ERO1B Endoplasmic reticulum oxidoreductase 1 beta, Sus scrofa

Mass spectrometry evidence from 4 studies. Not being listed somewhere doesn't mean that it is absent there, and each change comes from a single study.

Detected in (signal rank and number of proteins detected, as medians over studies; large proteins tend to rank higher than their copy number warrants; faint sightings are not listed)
pancreas | no. 480 of 6500 (2 studies, 450 to 500)
cecum | no. 1300 of 3500 (1 study)
duodenum | no. 1500 of 3500 (1 study)
stomach fundus | no. 1300 of 2400 (1 study)
jejunum | no. 1700 of 3500 (1 study)
anterior pituitary cells | no. 4500 of 6400 (1 study)

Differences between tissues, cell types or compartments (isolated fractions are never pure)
jejunum vs proximal colon, in gastrointestinal mucus of adult pig: 2.8x lower (n=3)